Bacillus subtilis yuzA (Uncharacterized membrane protein YuzA) [O32087]

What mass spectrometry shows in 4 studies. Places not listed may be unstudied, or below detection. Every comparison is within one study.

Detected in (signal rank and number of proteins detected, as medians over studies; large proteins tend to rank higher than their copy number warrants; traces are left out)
- spores | no. 460 of 1500 (2 studies, 290 to 630)

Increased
- Bacillus subtilis cultures grown in LB medium at 37 °C | 15 min at 54 °C vs before heat shock, wild type | 7x (n=3)
- spores of Bacillus subtilis strain PS533 | moderate high-pressure superdormant spores vs initial dormant spores | 1.9x (n=4)

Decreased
- Bacillus subtilis cultures grown in LB medium at 37 °C | ymcA deletion vs wild type, before heat shock | quantified only in WT 0 min (n=3)
- pellicle biofilm of Bacillus subtilis NCIB 3610 | 20 h vs 8 h of biofilm growth | quantified only in 8 h (n=3)